Ferritin-1, chloroplastic (P19976) in Glycine max

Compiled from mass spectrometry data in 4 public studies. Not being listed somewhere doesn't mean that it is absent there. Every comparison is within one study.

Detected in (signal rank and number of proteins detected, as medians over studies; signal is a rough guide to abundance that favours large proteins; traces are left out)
leaf [rank 220 of 1300 (2 studies, 170 to 280)]
seed [rank 400 of 3500 (1 study)]
tempeh (microbial community with Glycine max) [rank 240 of 1100 (1 study)]
leaf (Glycine max with Tetranychus urticae) [rank 330 of 840 (1 study)]
miso (microbial community with Glycine max) [rank 570 of 1200 (1 study)]

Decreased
low phosphate vs high phosphate [first trifoliate leaves of soybean (Williams 82) seedlings grown hydroponically]: 2.8-fold (n=3)